**Osteogenic induction for 14 days versus growth medium in empty-vector human ASC/TERT1 mesenchymal stem cells [1-391 of 2346]**

Telomerase-immortalized adipose-derived mesenchymal stem cells carrying an empty lentiviral vector were kept in growth medium (day 0) or switched to a commercial osteogenic induction medium for 14 days. Osteogenic media of this kind usually contain a glucocorticoid, ascorbate and a phosphate source, which together push stromal cells toward osteoblast-like cells that deposit a mineralizing matrix.

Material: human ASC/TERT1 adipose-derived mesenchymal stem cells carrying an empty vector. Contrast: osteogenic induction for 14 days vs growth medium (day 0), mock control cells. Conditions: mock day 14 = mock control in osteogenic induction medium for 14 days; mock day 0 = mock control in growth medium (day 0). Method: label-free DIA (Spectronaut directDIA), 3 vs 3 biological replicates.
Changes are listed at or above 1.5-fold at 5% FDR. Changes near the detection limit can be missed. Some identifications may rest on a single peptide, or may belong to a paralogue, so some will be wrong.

Of 7034 proteins compared, 1463 were higher and 883 lower in “mock day 14” than in “mock day 0”.

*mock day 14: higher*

| symbol | protein | factor | replicates agreeing |
| --- | --- | --- | --- |
| SCUBE3 | Signal peptide, CUB and EGF-like domain-containing protein 3 | 250× | 3/3 |
| ZNF521 | Zinc finger protein 521 | 100× | 3/3 |
| CRYAB | Alpha-crystallin B chain | 84× | 3/3 |
| SRPX | Sushi repeat-containing protein SRPX | 58× | 3/3 |
| NID2 | Nidogen-2 | 56× | 3/3 |
| MFAP2 | Microfibrillar-associated protein 2 | 50× | 3/3 |
| NID1 | Nidogen-1 | 45× | 3/3 |
| GPX7 | Glutathione peroxidase 7 | 39× | 3/3 |
| SERPINE2 | Glia-derived nexin | 38× | 3/3 |
| SOD3 | Extracellular superoxide dismutase [Cu-Zn] | 38× | 3/3 |
| CKB | Creatine kinase B-type | 35× | 3/3 |
| TAGLN | Transgelin | 31× | 3/3 |
| HTRA1 | Serine protease HTRA1 | 30× | 3/3 |
| ADH1B | All-trans-retinol dehydrogenase [NAD(+)] ADH1B | 28× | 3/3 |
| NCBP2AS2 | Protein NCBP2AS2 | 28× | 3/3 |
| KRT18 | Keratin, type I cytoskeletal 18 | 25× | 3/3 |
| FBN1 | Fibrillin-1 | 25× | 3/3 |
| SELENBP1 | Methanethiol oxidase | 25× | 3/3 |
| ALPL | Alkaline phosphatase, tissue-nonspecific isozyme | 25× | 3/3 |
| TSKU | Tsukushi | 23× | 2/2 |
| BGN | Biglycan | 23× | 3/3 |
| DERL2 | Derlin-2 | 22× | 3/3 |
| CAP2 | Adenylyl cyclase-associated protein 2 | 19× | 3/3 |
| HSPB7 | Heat shock protein beta-7 | 19× | 3/3 |
| POSTN | Periostin | 19× | 3/3 |
| TGFBI | Transforming growth factor-beta-induced protein ig-h3 | 18× | 3/3 |
| LTBP4 | Latent-transforming growth factor beta-binding protein 4 | 16× | 3/3 |
| CCN2 | CCN family member 2 | 16× | 3/3 |
| COL12A1 | Collagen alpha-1(XII) chain | 15× | 3/3 |
| FHL1 | Four and a half LIM domains protein 1 | 14× | 3/3 |
| GDE1 | Glycerophosphodiester phosphodiesterase 1 | 13× | 3/3 |
| COL4A2 | Collagen alpha-2(IV) chain | 13× | 3/3 |
| SPOCK1 | Testican-1 | 13× | 3/3 |
| THBS2 | Thrombospondin-2 | 13× | 3/3 |
| MFGE8 | Lactadherin | 13× | 3/3 |
| ITGA11 | Integrin alpha-11 | 13× | 3/3 |
| CXCL12 | Stromal cell-derived factor 1 | 13× | 3/3 |
| CFAP74 | Cilia- and flagella-associated protein 74 | 13× | 3/3 |
| AKR1C3 | Aldo-keto reductase family 1 member C3 | 12× | 3/3 |
| C1QTNF5 | Complement C1q tumor necrosis factor-related protein 5 | 12× | 3/3 |
| KRT8 | Keratin, type II cytoskeletal 8 | 12× | 3/3 |
| TMT1A | Thiol S-methyltransferase TMT1A | 11× | 3/3 |
| CDIPT | CDP-diacylglycerol--inositol 3-phosphatidyltransferase | 11× | 3/3 |
| APOD | Apolipoprotein D | 11× | 3/3 |
| FADS3 | Fatty acid desaturase 3 | 11× | 3/3 |
| SLC25A19 | Mitochondrial thiamine pyrophosphate carrier | 11× | 3/3 |
| CAVIN2 | Caveolae-associated protein 2 | 11× | 3/3 |
| SQOR | Sulfide:quinone oxidoreductase, mitochondrial | 10× | 3/3 |
| COL4A1 | Collagen alpha-1(IV) chain | 10× | 3/3 |
| SERPINB7 | Serpin B7 | 10× | 3/3 |
| DNMT3L | DNA (cytosine-5)-methyltransferase 3-like | 9.9× | 3/3 |
| ACADVL | Very long-chain specific acyl-CoA dehydrogenase, mitochondrial | 9.8× | 3/3 |
| HSPG2 | Basement membrane-specific heparan sulfate proteoglycan core protein | 9.8× | 3/3 |
| SVEP1 | Sushi, von Willebrand factor type A, EGF and pentraxin domain-containing protein 1 | 9.8× | 3/3 |
| APBB1IP | Amyloid beta A4 precursor protein-binding family B member 1-interacting protein | 9.7× | 3/3 |
| NME2P1 | Putative nucleoside diphosphate kinase | 9.7× | 3/3 |
| PTGS1 | Prostaglandin G/H synthase 1 | 9.4× | 3/3 |
| UCHL1 | Ubiquitin carboxyl-terminal hydrolase isozyme L1 | 9.4× | 3/3 |
| DIPK1A | Divergent protein kinase domain 1A | 9.3× | 3/3 |
| RFX4 | Transcription factor RFX4 | 9.3× | 3/3 |
| KIZ | Centrosomal protein kizuna | 9.2× | 2/2 |
| MFSD10 | Major facilitator superfamily domain-containing protein 10 | 9.2× | 3/3 |
| LAMA5 | Laminin subunit alpha-5 | 9.1× | 3/3 |
| PEDS1 | Plasmanylethanolamine desaturase 1 | 8.9× | 3/3 |
| FABP3 | Fatty acid-binding protein, heart | 8.8× | 3/3 |
| NIM1K | Serine/threonine-protein kinase NIM1 | 8.7× | 3/3 |
| LAMA4 | Laminin subunit alpha-4 | 8.6× | 3/3 |
| BFSP2 | Phakinin | 8.3× | 3/3 |
| PLIN4 | Perilipin-4 | 8.2× | 3/3 |
| TTPAL | Alpha-tocopherol transfer protein-like | 8.2× | 3/3 |
| AMPH | Amphiphysin | 8.2× | 3/3 |
| SULT1A3/SULT1A4 | Sulfotransferase 1A3 | 8.1× | 3/3 |
| SRPX2 | Sushi repeat-containing protein SRPX2 | 8× | 3/3 |
| ENG | Endoglin | 8× | 3/3 |
| SMPDL3A | Cyclic GMP-AMP phosphodiesterase SMPDL3A | 7.9× | 3/3 |
| COL6A1 | Collagen alpha-1(VI) chain | 7.8× | 3/3 |
| HKDC1 | Hexokinase HKDC1 | 7.8× | 3/3 |
| MSMO1 | Methylsterol monooxygenase 1 | 7.8× | 3/3 |
| FABP4 | Fatty acid-binding protein, adipocyte | 7.6× | 3/3 |
| IGF2 | Insulin-like growth factor 2 | 7.6× | 3/3 |
| ANKRD44 | Serine/threonine-protein phosphatase 6 regulatory ankyrin repeat subunit B | 7.5× | 3/3 |
| TES | Testin | 7.5× | 3/3 |
| HACD2 | Very-long-chain (3R)-3-hydroxyacyl-CoA dehydratase 2 | 7.5× | 3/3 |
| LAMC1 | Laminin subunit gamma-1 | 7.5× | 3/3 |
| SLC25A20 | Mitochondrial carnitine/acylcarnitine carrier protein | 7.4× | 3/3 |
| AIFM2 | Ferroptosis suppressor protein 1 | 7.4× | 3/3 |
| AKR1B15/AKR1B10 | Aldo-keto reductase family 1 member B15 | 7.3× | 3/3 |
| DPY19L3 | Protein C-mannosyl-transferase DPY19L3 | 7.3× | 3/3 |
| MT-CO3 | Cytochrome c oxidase subunit 3 | 7.2× | 3/3 |
| TXK | Tyrosine-protein kinase TXK | 7.2× | 3/3 |
| IGFBP7 | Insulin-like growth factor-binding protein 7 | 7.1× | 3/3 |
| BCHE | Cholinesterase | 6.9× | 3/3 |
| TNS1 | Tensin-1 | 6.9× | 3/3 |
| COL6A2 | Collagen alpha-2(VI) chain | 6.8× | 3/3 |
| FGF1 | Fibroblast growth factor 1 | 6.8× | 3/3 |
| AEBP1 | Adipocyte enhancer-binding protein 1 | 6.8× | 3/3 |
| CSMD2 | CUB and sushi domain-containing protein 2 | 6.7× | 3/3 |
| GLS | Glutaminase kidney isoform, mitochondrial | 6.7× | 3/3 |
| PPOX | Protoporphyrinogen oxidase | 6.7× | 3/3 |
| ETFDH | Electron transfer flavoprotein-ubiquinone oxidoreductase, mitochondrial | 6.6× | 3/3 |
| CCDC80 | Coiled-coil domain-containing protein 80 | 6.4× | 3/3 |
| NQO1 | NAD(P)H dehydrogenase [quinone] 1 | 6.4× | 3/3 |
| ACTA2 | Actin, aortic smooth muscle | 6.4× | 3/3 |
| ACADM | Medium-chain specific acyl-CoA dehydrogenase, mitochondrial | 6.3× | 3/3 |
| ZFR2 | Zinc finger RNA-binding protein 2 | 6.2× | 2/2 |
| FBLIM1 | Filamin-binding LIM protein 1 | 6.2× | 3/3 |
| TMEM43 | Transmembrane protein 43 | 6.1× | 3/3 |
| DPYD | Dihydropyrimidine dehydrogenase [NADP(+)] | 6× | 3/3 |
| CLTCL1 | Clathrin heavy chain 2 | 5.9× | 3/3 |
| AGPAT4 | 1-acyl-sn-glycerol-3-phosphate acyltransferase delta | 5.9× | 3/3 |
| UNC93B1 | Protein unc-93 homolog B1 | 5.9× | 3/3 |
| PLPP3 | Phospholipid phosphatase 3 | 5.9× | 3/3 |
| STING1 | Stimulator of interferon genes protein | 5.8× | 3/3 |
| PCLO | Protein piccolo | 5.8× | 3/3 |
| PKD2 | Polycystin-2 | 5.8× | 3/3 |
| DCN | Decorin | 5.7× | 3/3 |
| CYB5R3 | NADH-cytochrome b5 reductase 3 | 5.7× | 3/3 |
| CRIP2 | Cysteine-rich protein 2 | 5.7× | 3/3 |
| SAMHD1 | Deoxynucleoside triphosphate triphosphohydrolase SAMHD1 | 5.6× | 3/3 |
| HERPUD1 | Homocysteine-responsive endoplasmic reticulum-resident ubiquitin-like domain member 1 protein | 5.6× | 3/3 |
| DTD2 | D-aminoacyl-tRNA deacylase 2 | 5.6× | 3/3 |
| RETSAT | All-trans-retinol 13,14-reductase | 5.6× | 3/3 |
| COL8A1 | Collagen alpha-1(VIII) chain | 5.5× | 3/3 |
| ARL6IP5 | PRA1 family protein 3 | 5.5× | 3/3 |
| ADAMTS1 | A disintegrin and metalloproteinase with thrombospondin motifs 1 | 5.4× | 3/3 |
| GAS6 | Growth arrest-specific protein 6 | 5.4× | 3/3 |
| ABCC3 | ATP-binding cassette sub-family C member 3 | 5.4× | 3/3 |
| THSD4 | Thrombospondin type-1 domain-containing protein 4 | 5.4× | 3/3 |
| MTARC1/MTARC2 | Mitochondrial amidoxime-reducing component 1 | 5.3× | 3/3 |
| ABCA6 | ATP-binding cassette sub-family A member 6 | 5.3× | 3/3 |

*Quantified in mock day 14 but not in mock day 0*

| gene name | protein name | replicates detected |
| --- | --- | --- |
| EDIL3 | EGF-like repeat and discoidin I-like domain-containing protein 3 | 3/3 |
| GPX3 | Glutathione peroxidase 3 | 3/3 |
| FBXO11 | F-box only protein 11 | 3/3 |
| COL11A2 | Collagen alpha-2(XI) chain | 3/3 |
| MGP | Matrix Gla protein | 3/3 |
| MGST2 | Microsomal glutathione S-transferase 2 | 3/3 |
| BST1 | ADP-ribosyl cyclase/cyclic ADP-ribose hydrolase 2 | 3/3 |
| DPT | Dermatopontin | 3/3 |
| COL5A3 | Collagen alpha-3(V) chain | 3/3 |
| IGFBP1 | Insulin-like growth factor-binding protein 1 | 3/3 |
| STEAP4 | Metalloreductase STEAP4 | 3/3 |
| SLC38A7 | Sodium-coupled neutral amino acid transporter 7 | 3/3 |
| TP53I11 | Tumor protein p53-inducible protein 11 | 3/3 |
| DYNC1I1 | Cytoplasmic dynein 1 intermediate chain 1 | 3/3 |
| LRRN2 | Leucine-rich repeat neuronal protein 2 | 3/3 |
| COX7A1 | Cytochrome c oxidase subunit 7A1, mitochondrial | 3/3 |
| ADCY6 | Adenylate cyclase type 6 | 3/3 |
| COL4A5 | Collagen alpha-5(IV) chain | 3/3 |
| CRP | C-reactive protein | 3/3 |
| FBN2 | Fibrillin-2 | 3/3 |
| PEAR1 | Platelet endothelial aggregation receptor 1 | 3/3 |
| FOXE1 | Forkhead box protein E1 | 3/3 |
| CADM3 | Cell adhesion molecule 3 | 3/3 |
| MEST | Mesoderm-specific transcript homolog protein | 3/3 |
| MYCL | Protein L-Myc | 3/3 |
| CALHM2 | Calcium homeostasis modulator protein 2 | 3/3 |
| DHRS3 | Short-chain dehydrogenase/reductase 3 | 3/3 |
| FLYWCH1 | FLYWCH-type zinc finger-containing protein 1 | 3/3 |
| DAAM2 | Disheveled-associated activator of morphogenesis 2 | 3/3 |
| HSD17B3 | 17-beta-hydroxysteroid dehydrogenase type 3 | 3/3 |
| LRRC32 | Transforming growth factor beta activator LRRC32 | 3/3 |
| SFRP1 | Secreted frizzled-related protein 1 | 3/3 |
| MAMDC2 | MAM domain-containing protein 2 | 3/3 |
| FGL2 | Fibroleukin | 3/3 |
| FMO3 | Flavin-containing monooxygenase 3 | 3/3 |
| CHST3 | Carbohydrate sulfotransferase 3 | 3/3 |
| BOK | Bcl-2-related ovarian killer protein | 3/3 |
| MFAP5 | Microfibrillar-associated protein 5 | 3/3 |
| RNF13 | E3 ubiquitin-protein ligase RNF13 | 3/3 |
| ALG8 | Dolichyl pyrophosphate Glc1Man9GlcNAc2 alpha-1,3-glucosyltransferase | 3/3 |
| TMUB2 | Transmembrane and ubiquitin-like domain-containing protein 2 | 3/3 |
| PEX2 | Peroxisome biogenesis factor 2 | 3/3 |
| MCAM | Cell surface glycoprotein MUC18 | 3/3 |
| CAPS | Calcyphosin | 3/3 |
| MYL4 | Myosin light chain 4 | 3/3 |
| CFD | Complement factor D | 3/3 |
| HSPB2 | Heat shock protein beta-2 | 3/3 |
| CA13 | Carbonic anhydrase 13 | 3/3 |
| CYFIP2 | Cytoplasmic FMR1-interacting protein 2 | 3/3 |
| PRDM1 | PR domain zinc finger protein 1 | 3/3 |
| SIN3B | Paired amphipathic helix protein Sin3b | 3/3 |
| ZDHHC3 | Palmitoyltransferase ZDHHC3 | 3/3 |
| CCL13 | C-C motif chemokine 13 | 3/3 |
| ASPN | Asporin | 3/3 |
| PLSCR4 | Phospholipid scramblase 4 | 3/3 |
| ACSL5 | Long-chain-fatty-acid--CoA ligase 5 | 3/3 |
| TNXB | Tenascin-X | 3/3 |
| FAM86B2/FAM86B1 | Putative protein N-methyltransferase FAM86B2 | 3/3 |
| GNG2 | Guanine nucleotide-binding protein G(I)/G(S)/G(O) subunit gamma-2 | 3/3 |
| DKK2 | Dickkopf-related protein 2 | 3/3 |
| SLC38A4 | Sodium-coupled neutral amino acid transporter 4 | 3/3 |
| CIRBP-AS1 | Putative uncharacterized protein CIRBP-AS1 | 3/3 |
| ELN | Elastin | 3/3 |
| DCLK1 | Serine/threonine-protein kinase DCLK1 | 3/3 |
| MAN1C1 | Mannosyl-oligosaccharide 1,2-alpha-mannosidase IC | 3/3 |
| MT-CYB | Cytochrome b | 3/3 |
| COMP | Cartilage oligomeric matrix protein | 3/3 |
| DNTT | DNA nucleotidylexotransferase | 3/3 |
| ADAMTSL4 | ADAMTS-like protein 4 | 3/3 |
| SMTN | Smoothelin | 3/3 |
| STS | Steryl-sulfatase | 3/3 |
| WFIKKN2 | WAP, Kazal, immunoglobulin, Kunitz and NTR domain-containing protein 2 | 3/3 |
| HMGCR | 3-hydroxy-3-methylglutaryl-coenzyme A reductase | 3/3 |
| MT-ND4 | NADH-ubiquinone oxidoreductase chain 4 | 3/3 |
| NIPSNAP3B | Protein NipSnap homolog 3B | 3/3 |
| SAP25 | Histone deacetylase complex subunit SAP25 | 3/3 |
| IL18 | Interleukin-18 | 3/3 |
| NAALAD2 | N-acetylated-alpha-linked acidic dipeptidase 2 | 3/3 |
| MTNAP1 | Mitochondrial nucleoid-associated protein 1 | 3/3 |
| SLC5A11 | Sodium/myo-inositol cotransporter 2 | 3/3 |
| C2orf76 | UPF0538 protein C2orf76 | 3/3 |
| F3 | Tissue factor | 3/3 |
| VDR | Vitamin D3 receptor | 3/3 |
| FCGBP | IgGFc-binding protein | 3/3 |
| IGFBP2 | Insulin-like growth factor-binding protein 2 | 3/3 |
| TTLL11 | Tubulin polyglutamylase TTLL11 | 3/3 |
| SLCO3A1 | Solute carrier organic anion transporter family member 3A1 | 3/3 |
| GPR162 | Probable G-protein coupled receptor 162 | 3/3 |
| SELENOV | Selenoprotein V | 3/3 |
| DACT2 | Dapper homolog 2 | 3/3 |
| ABCB1 | ATP-dependent translocase ABCB1 | 3/3 |
| ADPRH | ADP-ribosylhydrolase ARH1 | 3/3 |
| DPH2 | 2-(3-amino-3-carboxypropyl)histidine synthase subunit 2 | 3/3 |
| FAT3 | Protocadherin Fat 3 | 3/3 |
| PTDSS2 | Phosphatidylserine synthase 2 | 3/3 |
| TMEM19 | Transmembrane protein 19 | 3/3 |
| FAM110B | Protein FAM110B | 3/3 |
| SAA4 | Serum amyloid A-4 protein | 3/3 |
| SNED1 | Sushi, nidogen and EGF-like domain-containing protein 1 | 3/3 |
| TAPT1 | Transmembrane anterior posterior transformation protein 1 homolog | 3/3 |
| STXBP2 | Syntaxin-binding protein 2 | 3/3 |
| PNCK | Calcium/calmodulin-dependent protein kinase type 1B | 3/3 |
| PCDHA13 | Protocadherin alpha-13 | 3/3 |
| CHRDL1 | Chordin-like protein 1 | 3/3 |
| RASSF2 | Ras association domain-containing protein 2 | 3/3 |
| POMT1 | Protein O-mannosyl-transferase 1 | 3/3 |
| RGS4 | Regulator of G-protein signaling 4 | 3/3 |
| ZNF652 | Zinc finger protein 652 | 3/3 |
| ERG28 | Ergosterol biosynthetic protein 28 homolog | 3/3 |
| PNMA1 | Paraneoplastic antigen Ma1 | 3/3 |
| MT-ND2 | NADH-ubiquinone oxidoreductase chain 2 | 3/3 |
| SLC66A3 | Solute carrier family 66 member 3 | 3/3 |
| RCSD1 | CapZ-interacting protein | 3/3 |
| FUT4 | Alpha-(1,3)-fucosyltransferase 4 | 3/3 |
| TMEM62 | Transmembrane protein 62 | 3/3 |
| STC2 | Stanniocalcin-2 | 3/3 |
| PXMP2 | Peroxisomal membrane protein 2 | 3/3 |
| ADAMTS4 | A disintegrin and metalloproteinase with thrombospondin motifs 4 | 3/3 |
| GET1 | Guided entry of tail-anchored proteins factor 1 | 3/3 |
| LAGE3 | EKC/KEOPS complex subunit LAGE3 | 3/3 |
| CCDC66 | Coiled-coil domain-containing protein 66 | 3/3 |
| EMILIN2 | EMILIN-2 | 3/3 |
| ESCO1 | N-acetyltransferase ESCO1 | 3/3 |
| CD14 | Monocyte differentiation antigen CD14 | 3/3 |
| TMEM175 | Endosomal/lysosomal proton channel TMEM175 | 3/3 |
| TMOD1 | Tropomodulin-1 | 3/3 |
| PPP1R14A | Protein phosphatase 1 regulatory subunit 14A | 3/3 |
| TMEM17 | Transmembrane protein 17 | 3/3 |
| TMEM41B | Transmembrane protein 41B | 3/3 |
| ACAN | Aggrecan core protein | 3/3 |
| PGAP1 | GPI inositol-deacylase | 3/3 |

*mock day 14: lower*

| gene | description | factor | replicates agreeing |
| --- | --- | --- | --- |
| MX2 | Interferon-induced GTP-binding protein Mx2 | 13× | 3/3 |
| NRCAM | Neuronal cell adhesion molecule | 8.2× | 3/3 |
| ALDOC | Fructose-bisphosphate aldolase C | 8.2× | 3/3 |
| FRAS1 | Extracellular matrix organizing protein FRAS1 | 8.2× | 2/2 |
| VAT1L | Synaptic vesicle membrane protein VAT-1 homolog-like | 7.9× | 3/3 |
| IFIH1 | Interferon-induced helicase C domain-containing protein 1 | 7.8× | 3/3 |
| IFIT2 | Interferon-induced protein with tetratricopeptide repeats 2 | 6.9× | 3/3 |
| SEC14L2 | SEC14-like protein 2 | 6.5× | 3/3 |
| TRMT61A | tRNA (adenine(58)-N(1))-methyltransferase catalytic subunit TRMT61A | 6.4× | 2/2 |
| BCAM | Basal cell adhesion molecule | 6.1× | 3/3 |
| MT1E | Metallothionein-1E | 6× | 3/3 |
| PEG10 | Retrotransposon-derived protein PEG10 | 5.9× | 2/2 |
| IFIT3 | Interferon-induced protein with tetratricopeptide repeats 3 | 5.8× | 3/3 |
| SIRPA | Tyrosine-protein phosphatase non-receptor type substrate 1 | 5.7× | 3/3 |
| NES | Nestin | 5.5× | 3/3 |
| RAB11FIP1 | Rab11 family-interacting protein 1 | 5.3× | 2/2 |
| VWA5A | von Willebrand factor A domain-containing protein 5A | 5.2× | 2/2 |
| MX1 | Interferon-induced GTP-binding protein Mx1 | 5.1× | 3/3 |
| IFIT1 | Antiviral innate immune response effector IFIT1 | 5.1× | 3/3 |
| ITGA2 | Integrin alpha-2 | 5.1× | 3/3 |
| PDLIM3 | PDZ and LIM domain protein 3 | 5× | 3/3 |
| CLYBL | Citramalyl-CoA lyase, mitochondrial | 4.9× | 2/2 |
| ENO2 | Gamma-enolase | 4.8× | 3/3 |
| SOX2 | Transcription factor SOX-2 | 4.7× | 2/2 |
| ALDH1A1 | Aldehyde dehydrogenase 1A1 | 4.6× | 3/3 |
| MT2A | Metallothionein-2 | 4.6× | 3/3 |
| TFRC | Transferrin receptor protein 1 | 4.6× | 3/3 |
| NSL1 | Kinetochore-associated protein NSL1 homolog | 4.5× | 3/3 |
| FABP5 | Fatty acid-binding protein 5 | 4.5× | 3/3 |
| SRXN1 | Sulfiredoxin-1 | 4.5× | 3/3 |
| PTBP2 | Polypyrimidine tract-binding protein 2 | 4.4× | 3/3 |
| MT1F | Metallothionein-1F | 4.4× | 3/3 |
| PLSCR1 | Phospholipid scramblase 1 | 4.4× | 3/3 |
| CD163 | Scavenger receptor cysteine-rich type 1 protein M130 | 4.4× | 3/3 |
| DES | Desmin | 4.3× | 2/2 |
| THEMIS2 | Protein THEMIS2 | 4× | 3/3 |
| SAP30 | Histone deacetylase complex subunit SAP30 | 4× | 2/2 |
| MPLKIP | M-phase-specific PLK1-interacting protein | 3.9× | 2/2 |
| HSP90AB2P | Putative heat shock protein HSP 90-beta 2 | 3.8× | 3/3 |
| CYP27A1 | Sterol 26-hydroxylase, mitochondrial | 3.8× | 3/3 |
| CCN4 | CCN family member 4 | 3.8× | 3/3 |
| RELB | Transcription factor RelB | 3.7× | 3/3 |
| TNFRSF10D | Tumor necrosis factor receptor superfamily member 10D | 3.7× | 2/2 |
| MAPK8IP3 | C-Jun-amino-terminal kinase-interacting protein 3 | 3.7× | 3/3 |
| CA12 | Carbonic anhydrase 12 | 3.7× | 3/3 |
| IGFBP6 | Insulin-like growth factor-binding protein 6 | 3.6× | 2/2 |
| ACYP1 | Acylphosphatase-1 | 3.6× | 3/3 |
| OSBPL6 | Oxysterol-binding protein-related protein 6 | 3.6× | 3/3 |
| DPCD | Protein DPCD | 3.5× | 3/3 |
| NUBPL | Iron-sulfur cluster transfer protein NUBPL | 3.5× | 2/2 |
| ATF2 | Cyclic AMP-dependent transcription factor ATF-2 | 3.5× | 2/2 |
| PSTPIP2 | Proline-serine-threonine phosphatase-interacting protein 2 | 3.5× | 3/3 |
| OAS1 | 2'-5'-oligoadenylate synthase 1 | 3.5× | 3/3 |
| MCC | Colorectal mutant cancer protein | 3.5× | 2/2 |
| MPP7 | MAGUK p55 subfamily member 7 | 3.4× | 3/3 |
| MRPL35 | Large ribosomal subunit protein bL35m | 3.4× | 3/3 |
| MT1X | Metallothionein-1X | 3.4× | 3/3 |
| NTM | Neurotrimin | 3.4× | 2/2 |
| SHROOM2 | Protein Shroom2 | 3.4× | 3/3 |
| CTSH | Pro-cathepsin H | 3.4× | 2/2 |
| ISG15 | Ubiquitin-like protein ISG15 | 3.3× | 3/3 |
| IFT81 | Intraflagellar transport protein 81 homolog | 3.3× | 2/2 |
| GPM6B | Neuronal membrane glycoprotein M6-b | 3.3× | 3/3 |
| PLA2G6 | 85/88 kDa calcium-independent phospholipase A2 | 3.2× | 2/2 |
| PTMA | Prothymosin alpha | 3.1× | 3/3 |
| PLD1 | Phospholipase D1 | 3.1× | 3/3 |
| NCALD | Neurocalcin-delta | 3.1× | 2/2 |
| BAIAP2 | BAR/IMD domain-containing adapter protein 2 | 3.1× | 3/3 |
| CTH | Cystathionine gamma-lyase | 3.1× | 3/3 |
| GYS1 | Glycogen [starch] synthase, muscle | 3.1× | 3/3 |
| PPIF | Peptidyl-prolyl cis-trans isomerase F, mitochondrial | 3.1× | 3/3 |
| DPF3 | Zinc finger protein DPF3 | 3.1× | 3/3 |
| YJU2 | Splicing factor YJU2 | 3.1× | 3/3 |
| CECR2 | Chromatin remodeling regulator CECR2 | 3× | 3/3 |
| DCAF11 | DDB1- and CUL4-associated factor 11 | 3× | 3/3 |
| ARL6IP4 | ADP-ribosylation factor-like protein 6-interacting protein 4 | 3× | 3/3 |
| CUSTOS | Protein CUSTOS | 3× | 3/3 |
| ANKRD54 | Ankyrin repeat domain-containing protein 54 | 3× | 2/2 |
| MIF | Macrophage migration inhibitory factor | 3× | 3/3 |
| MAP3K5 | Mitogen-activated protein kinase kinase kinase 5 | 3× | 3/3 |
| IFI44 | Interferon-induced protein 44 | 3× | 3/3 |
| NKAP | NF-kappa-B-activating protein | 3× | 3/3 |
| PBK | Lymphokine-activated killer T-cell-originated protein kinase | 3× | 3/3 |
| NOL10 | Nucleolar protein 10 | 2.9× | 3/3 |
| SLC11A2 | Natural resistance-associated macrophage protein 2 | 2.9× | 3/3 |
| ZMAT3 | Zinc finger matrin-type protein 3 | 2.9× | 3/3 |
| ADI1 | Acireductone dioxygenase | 2.9× | 3/3 |
| HELZ2 | 3'-5' exoribonuclease HELZ2 | 2.9× | 3/3 |
| C3 | Complement C3 | 2.9× | 3/3 |
| LPXN | Leupaxin | 2.9× | 3/3 |
| RHBDD2 | Rhomboid domain-containing protein 2 | 2.9× | 3/3 |
| ENPP1 | Ectonucleotide pyrophosphatase/phosphodiesterase family member 1 | 2.9× | 3/3 |
| MRPS18C | Small ribosomal subunit protein bS18m | 2.8× | 3/3 |
| ARHGAP22 | Rho GTPase-activating protein 22 | 2.8× | 3/3 |
| TENT5A | Terminal nucleotidyltransferase 5A | 2.8× | 3/3 |
| H2AC21 | Histone H2A type 2-B | 2.8× | 3/3 |
| FKBP4 | Peptidyl-prolyl cis-trans isomerase FKBP4 | 2.8× | 3/3 |
| EYA3 | Protein phosphatase EYA3 | 2.8× | 2/2 |
| AVL9 | Late secretory pathway protein AVL9 homolog | 2.8× | 3/3 |
| FAM3A | Protein FAM3A | 2.8× | 2/2 |
| DDX49 | Probable ATP-dependent RNA helicase DDX49 | 2.8× | 2/2 |
| P4HA1 | Prolyl 4-hydroxylase subunit alpha-1 | 2.8× | 3/3 |
| MRPL27 | Large ribosomal subunit protein bL27m | 2.7× | 3/3 |
| MARCKSL1 | MARCKS-related protein | 2.7× | 3/3 |
| MPHOSPH10 | U3 small nucleolar ribonucleoprotein protein MPP10 | 2.7× | 3/3 |
| CUEDC2 | CUE domain-containing protein 2 | 2.7× | 2/2 |
| NAA80 | N-alpha-acetyltransferase 80 | 2.7× | 3/3 |
| ACAD10 | Acyl-CoA dehydrogenase family member 10 | 2.7× | 3/3 |
| TSR1 | Pre-rRNA-processing protein TSR1 homolog | 2.7× | 3/3 |
| INSR | Insulin receptor | 2.7× | 2/2 |
| RPL38 | Large ribosomal subunit protein eL38 | 2.7× | 3/3 |
| ITGA4 | Integrin alpha-4 | 2.7× | 3/3 |
| EHD4 | EH domain-containing protein 4 | 2.7× | 3/3 |
| GK | Glycerol kinase | 2.6× | 3/3 |
| TBL1X | F-box-like/WD repeat-containing protein TBL1X | 2.6× | 3/3 |
| ARID4B | AT-rich interactive domain-containing protein 4B | 2.6× | 2/2 |
| WIPI1 | WD repeat domain phosphoinositide-interacting protein 1 | 2.6× | 3/3 |
| TOMM34 | Mitochondrial import receptor subunit TOM34 | 2.6× | 3/3 |
| SS18 | Protein SSXT | 2.6× | 3/3 |
| SLC39A10 | Zinc transporter ZIP10 | 2.6× | 2/2 |
| RCOR3 | REST corepressor 3 | 2.6× | 2/2 |
| RUNX2 | Runt-related transcription factor 2 | 2.6× | 3/3 |
| JAM3 | Junctional adhesion molecule C | 2.6× | 3/3 |
| CORO1A | Coronin-1A | 2.6× | 3/3 |
| ERCC6L | DNA excision repair protein ERCC-6-like | 2.6× | 3/3 |
| PTPRS | Receptor-type tyrosine-protein phosphatase S | 2.6× | 3/3 |
| ISG20 | Interferon-stimulated gene 20 kDa protein | 2.6× | 3/3 |
| PREX1 | Phosphatidylinositol 3,4,5-trisphosphate-dependent Rac exchanger 1 protein | 2.6× | 3/3 |
| NEDD4 | E3 ubiquitin-protein ligase NEDD4 | 2.6× | 3/3 |
| RRP8 | Ribosomal RNA-processing protein 8 | 2.6× | 3/3 |

Secreted and matrix proteins increase strongly, including nidogen-1 and -2, fibrillin-1, biglycan, periostin and matrix Gla protein, together with the osteoblast marker alkaline phosphatase (ALPL). Interferon-stimulated proteins (MX1, MX2, IFIT1–3, IFIH1) and the stem and progenitor markers SOX2 and nestin fall. Some changes may reflect the medium's supplements or 14 days of denser culture as well as differentiation itself.